Sus scrofa TRA2A Transformer 2 alpha homolog

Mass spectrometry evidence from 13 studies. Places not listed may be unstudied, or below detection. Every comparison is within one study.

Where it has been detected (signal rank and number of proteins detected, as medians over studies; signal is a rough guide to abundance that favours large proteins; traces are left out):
- granulosa cells | #1100 of 3700 (2 studies, 780 to 1500)
- peripheral blood mononuclear cells | #1300 of 2800 (1 study)
- pancreas | #2700 of 6500 (2 studies, 1800 to 3600)
- endometrium | #2400 of 5100 (1 study)
- stomach pylorus | #1900 of 3000 (1 study)
- lung | #2700 of 6100 (1 study)
- ileum | #2000 of 3300 (1 study)
- skeletal muscle | #2000 of 3000 (1 study)
- pancreatic ductal organoids | #3400 of 8300 (1 study)
- lung | #2600 of 4600 (1 study)
- liver | #3100 of 5600 (1 study)
- pituitary gland | #4100 of 6400 (1 study)

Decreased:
- lung biopsies of anaesthetised Yorkshire pigs; endpoint after lavage and harmful ventilation vs before injury: 3.1x (n=2)